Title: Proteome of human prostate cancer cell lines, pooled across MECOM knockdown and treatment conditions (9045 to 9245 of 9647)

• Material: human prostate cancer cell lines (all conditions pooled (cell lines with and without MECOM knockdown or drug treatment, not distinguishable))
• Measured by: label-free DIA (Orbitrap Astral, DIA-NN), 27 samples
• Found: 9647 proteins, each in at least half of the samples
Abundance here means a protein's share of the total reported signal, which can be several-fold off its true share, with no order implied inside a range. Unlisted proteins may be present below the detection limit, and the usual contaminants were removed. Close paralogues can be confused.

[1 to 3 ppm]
gene,accession,description
AGPAT4,Q9NRZ5,1-acyl-sn-glycerol-3-phosphate acyltransferase delta
AJM1,C9J069,Apical junction component 1 homolog
AKNA,Q7Z591,Microtubule organization protein AKNA
AMIGO1,Q86WK6,Amphoterin-induced protein 1
ARHGEF6,Q15052,Rho guanine nucleotide exchange factor 6
ASIC1,P78348,Acid-sensing ion channel 1
ATG16L2,Q8NAA4,Protein Atg16l2
ATP2B3,Q16720,Plasma membrane calcium-transporting ATPase 3
ATP5MC2,Q06055,"ATP synthase F(0) complex subunit C2, mitochondrial"
ATP8B2,P98198,Phospholipid-transporting ATPase ID
AZGP1,P25311,Zinc-alpha-2-glycoprotein
B3GNTL1,Q67FW5,Queuosine-tRNA galactosyltransferase
B4GALNT4,Q76KP1,N-acetyl-beta-glucosaminyl-glycoprotein 4-beta-N-acetylgalactosaminyltransferase 1
BACE1,P56817,Beta-secretase 1
BAHCC1,Q9P281,BAH and coiled-coil domain-containing protein 1
BCL11A,Q9H165,BCL11 transcription factor A
BCL11B,Q9C0K0,B-cell lymphoma/leukemia 11B
BMP1,P13497,Bone morphogenetic protein 1
BRF2,Q9HAW0,Transcription factor IIIB 50 kDa subunit
BRME1,Q0VDD7,Break repair meiotic recombinase recruitment factor 1
C1R,P00736,Complement C1r subcomponent
C4A,P0C0L4,Complement C4-A
CAMKV,Q8NCB2,CaM kinase-like vesicle-associated protein
CCDC15,Q0P6D6,Coiled-coil domain-containing protein 15
CCPG1,Q9ULG6,Cell cycle progression protein 1
CDC14A,Q9UNH5,Dual specificity protein phosphatase CDC14A
CDCA4,Q9BXL8,Cell division cycle-associated protein 4
CDKN3,Q16667,Cyclin-dependent kinase inhibitor 3
CDON,Q4KMG0,Cell adhesion molecule-related/down-regulated by oncogenes
CEBPG,P53567,CCAAT/enhancer-binding protein gamma
CEP70,Q8NHQ1,Centrosomal protein of 70 kDa
CNTN5,O94779,Contactin-5
CPNE4,Q96A23,Copine-4
CPT1C,Q8TCG5,Palmitoyl thioesterase CPT1C
CREB3L2,Q70SY1,Cyclic AMP-responsive element-binding protein 3-like protein 2
CRIM1,Q9NZV1,Cysteine-rich motor neuron 1 protein
CRYAB,P02511,Alpha-crystallin B chain
CSAD,Q9Y600,Cysteine sulfinic acid decarboxylase
CSRNP1,Q96S65,Cysteine/serine-rich nuclear protein 1
CTSO,P43234,Cathepsin O
CYP4V2,Q6ZWL3,Cytochrome P450 4V2
DCLRE1B,Q9H816,5' exonuclease Apollo
DDX60,Q8IY21,Probable ATP-dependent RNA helicase DDX60
DGCR2,P98153,Integral membrane protein DGCR2/IDD
DNAAF4,Q8WXU2,Dynein axonemal assembly factor 4
DNAJC6,O75061,Auxilin
DSC2,Q02487,Desmocollin-2
DTX2,Q86UW9,Probable E3 ubiquitin-protein ligase DTX2
ELF4,Q99607,ETS-related transcription factor Elf-4
ENOX2,Q16206,Ecto-NOX disulfide-thiol exchanger 2
ENTPD4,Q9Y227,Ectonucleoside triphosphate diphosphohydrolase 4
ERCC6L2,Q5T890,DNA excision repair protein ERCC-6-like 2
FAM135A,Q9P2D6,Protein FAM135A
FAM149B1,Q96BN6,Primary cilium assembly protein FAM149B1
FAM171A1,Q5VUB5,Protein FAM171A1
FBXO31,Q5XUX0,F-box only protein 31
FEM1C,Q96JP0,Protein fem-1 homolog C
FOXD1,Q16676,Forkhead box protein D1
FOXP2,O15409,Forkhead box protein P2
FRMD6,Q96NE9,FERM domain-containing protein 6
FUT4,P22083,"Alpha-(1,3)-fucosyltransferase 4"
GAB2,Q9UQC2,GRB2-associated-binding protein 2
GJC1,P36383,Gap junction gamma-1 protein
GLI4,P10075,Zinc finger protein GLI4
GNAO1,P09471,Guanine nucleotide-binding protein G(o) subunit alpha
GNB5,O14775,Guanine nucleotide-binding protein subunit beta-5
HDAC10,Q969S8,Polyamine deacetylase HDAC10
HPCAL4,Q9UM19,Hippocalcin-like protein 4
HPN,P05981,Serine protease hepsin
HROB,Q8N3J3,Homologous recombination OB-fold protein
HSF2,Q03933,Heat shock factor protein 2
IER5L,Q5T953,Immediate early response gene 5-like protein
IFIH1,Q9BYX4,Interferon-induced helicase C domain-containing protein 1
IKZF5,Q9H5V7,Zinc finger protein Pegasus
KALRN,O60229,Kalirin
KCTD13,Q8WZ19,BTB/POZ domain-containing adapter for CUL3-mediated RhoA degradation protein 1
KDM7A,Q6ZMT4,Lysine-specific demethylase 7A
LAMA3,Q16787,Laminin subunit alpha-3
LDLRAD3,Q86YD5,Low-density lipoprotein receptor class A domain-containing protein 3
LPAR2,Q9HBW0,Lysophosphatidic acid receptor 2
LRFN4,Q6PJG9,Leucine-rich repeat and fibronectin type-III domain-containing protein 4
LRP12,Q9Y561,Low-density lipoprotein receptor-related protein 12
LTBP4,Q8N2S1,Latent-transforming growth factor beta-binding protein 4
LYST,Q99698,Lysosomal-trafficking regulator
MAML3,Q96JK9,Mastermind-like protein 3
MAMLD1,Q13495,Mastermind-like domain-containing protein 1
MAP3K8,P41279,Mitogen-activated protein kinase kinase kinase 8
MARCHF7,Q9H992,E3 ubiquitin-protein ligase MARCHF7
METAP1D,Q6UB28,"Methionine aminopeptidase 1D, mitochondrial"
METRN,Q9UJH8,Meteorin
MFSD14A,Q96MC6,Hippocampus abundant transcript 1 protein
MPV17L,Q2QL34,Mpv17-like protein
MPZL3,Q6UWV2,Myelin protein zero-like protein 3
MUC13,Q9H3R2,Mucin-13
MYBL1,P10243,Myb-related protein A
MYNN,Q9NPC7,Myoneurin
NDUFA4L2,Q9NRX3,NADH dehydrogenase [ubiquinone] 1 alpha subcomplex subunit 4-like 2
NHS,Q6T4R5,Actin remodeling regulator NHS
NIN,Q8N4C6,Ninein
NLGN2,Q8NFZ4,Neuroligin-2
NMU,P48645,Neuromedin-U
NR1D1,P20393,Nuclear receptor subfamily 1 group D member 1
OPHN1,O60890,Oligophrenin-1
OTUD1,Q5VV17,OTU domain-containing protein 1
PALD1,Q9ULE6,Paladin
PAQR4,Q8N4S7,Progestin and adipoQ receptor family member 4
PAX6,P26367,Paired box protein Pax-6
PCDH7,O60245,Protocadherin-7
PCDHB8,Q9UN66,Protocadherin beta-8
PHLPP2,Q6ZVD8,PH domain leucine-rich repeat-containing protein phosphatase 2
PIGH,Q14442,Phosphatidylinositol N-acetylglucosaminyltransferase subunit H
PKIA,P61925,cAMP-dependent protein kinase inhibitor alpha
PLEKHO1,Q53GL0,Pleckstrin homology domain-containing family O member 1
POLH,Q9Y253,DNA polymerase eta
POU3F2,P20265,"POU domain, class 3, transcription factor 2"
PPDPF,Q9H3Y8,Pancreatic progenitor cell differentiation and proliferation factor
PPP1R26,Q5T8A7,Protein phosphatase 1 regulatory subunit 26
PPP1R3E,Q9H7J1,Protein phosphatase 1 regulatory subunit 3E
PPRC1,Q5VV67,Peroxisome proliferator-activated receptor gamma coactivator-related protein 1
PRODH,O43272,"Proline dehydrogenase 1, mitochondrial"
PRR7,Q8TB68,Proline-rich protein 7
PRRT3,Q5FWE3,Proline-rich transmembrane protein 3
PRSS23,O95084,Serine protease 23
PTP4A3,O75365,Protein tyrosine phosphatase type IVA 3
PYROXD2,Q8N2H3,Pyridine nucleotide-disulfide oxidoreductase domain-containing protein 2
RAB15,P59190,Ras-related protein Rab-15
RAD52,P43351,DNA repair protein RAD52 homolog
RBMS1,P29558,"RNA-binding motif, single-stranded-interacting protein 1"
RCAN3,Q9UKA8,Calcipressin-3
REEP1,Q9H902,Receptor expression-enhancing protein 1
RIMKLB,Q9ULI2,Beta-citrylglutamate synthase B
RIN2,Q8WYP3,Ras and Rab interactor 2
RIT1,Q92963,GTP-binding protein Rit1
RNF139,Q8WU17,E3 ubiquitin-protein ligase RNF139
RTL10,Q7L3V2,Protein Bop
RUSC2,Q8N2Y8,AP-4 complex accessory subunit RUSC2
RWDD3,Q9Y3V2,RWD domain-containing protein 3
S100A16,Q96FQ6,Protein S100-A16
SAMD9,Q5K651,Sterile alpha motif domain-containing protein 9
SAYSD1,Q9NPB0,SAYSvFN domain-containing protein 1
SEMA4F,O95754,Semaphorin-4F
SIMC1,Q8NDZ2,SUMO-interacting motif-containing protein 1
SIRPA,P78324,Tyrosine-protein phosphatase non-receptor type substrate 1
SIX1,Q15475,Homeobox protein SIX1
SLC20A1,Q8WUM9,Sodium-dependent phosphate transporter 1
SLC25A53,Q5H9E4,Solute carrier family 25 member 53
SNX25,Q9H3E2,Sorting nexin-25
SP140L,Q9H930,Nuclear body protein SP140-like protein
SPIRE2,Q8WWL2,Protein spire homolog 2
SRSF12,Q8WXF0,Serine/arginine-rich splicing factor 12
STK17B,O94768,Serine/threonine-protein kinase 17B
STK36,Q9NRP7,Serine/threonine-protein kinase 36
TEC,P42680,Tyrosine-protein kinase Tec
TESK1,Q15569,Dual specificity testis-specific protein kinase 1
TGFBR3L,H3BV60,Transforming growth factor-beta receptor type 3-like protein
TMCC3,Q9ULS5,Transmembrane and coiled-coil domain protein 3
TMEM131L,A2VDJ0,Transmembrane protein 131-like
TMEM147,Q9BVK8,BOS complex subunit TMEM147
TP53INP2,Q8IXH6,Tumor protein p53-inducible nuclear protein 2
TRMO,Q9BU70,tRNA (adenine(37)-N6)-methyltransferase
TSPAN33,Q86UF1,Tetraspanin-33
TTBK2,Q6IQ55,Tau-tubulin kinase 2
TTC7A,Q9ULT0,Tetratricopeptide repeat protein 7A
TTLL4,Q14679,Tubulin monoglutamylase TTLL4
UBE2Q2,Q8WVN8,Ubiquitin-conjugating enzyme E2 Q2
VMAC,Q2NL98,Vimentin-type intermediate filament-associated coiled-coil protein
WIPF3,A6NGB9,WAS/WASL-interacting protein family member 3
XBP1,P17861,X-box-binding protein 1
ZBED3,Q96IU2,Zinc finger BED domain-containing protein 3
ZBTB14,O43829,Zinc finger and BTB domain-containing protein 14
ZBTB24,O43167,Zinc finger and BTB domain-containing protein 24
ZBTB8A,Q96BR9,Zinc finger and BTB domain-containing protein 8A
ZCCHC14,Q8WYQ9,Zinc finger CCHC domain-containing protein 14
ZDHHC6,Q9H6R6,Palmitoyltransferase ZDHHC6
ZGRF1,Q86YA3,5'-3' DNA helicase ZGRF1
ZKSCAN2,Q63HK3,Zinc finger protein with KRAB and SCAN domains 2
ZMYM6,O95789,Zinc finger MYM-type protein 6
ZNF136,P52737,Zinc finger protein 136
ZNF335,Q9H4Z2,Zinc finger protein 335
ZNF385B,Q569K4,Zinc finger protein 385B
ZNF410,Q86VK4,Zinc finger protein 410
ZNF467,Q7Z7K2,Zinc finger protein 467
ZNF506,Q5JVG8,Zinc finger protein 506
ZNF513,Q8N8E2,Zinc finger protein 513
ZNF525,Q8N782,Zinc finger protein 525
ZNF584,Q8IVC4,Zinc finger protein 584
ZNF620,Q6ZNG0,Zinc finger protein 620
ZNF649,Q9BS31,Zinc finger protein 649
ZNF680,Q8NEM1,Zinc finger protein 680
ZNF780A,O75290,Zinc finger protein 780A
ZNF792,Q3KQV3,Zinc finger protein 792
ZNF808,Q8N4W9,Zinc finger protein 808
ZNF829,Q3KNS6,Zinc finger protein 829
ZNF84,P51523,Zinc finger protein 84
ZNF845,Q96IR2,Zinc finger protein 845
ZSCAN16,Q9H4T2,Zinc finger and SCAN domain-containing protein 16
ZSCAN2,Q7Z7L9,Zinc finger and SCAN domain-containing protein 2
ZSCAN31,Q96LW9,Zinc finger and SCAN domain-containing protein 31
ZSWIM9,Q86XI8,Uncharacterized protein ZSWIM9
ZUP1,Q96AP4,Zinc finger-containing ubiquitin peptidase 1
ZXDB,P98169,Zinc finger X-linked protein ZXDB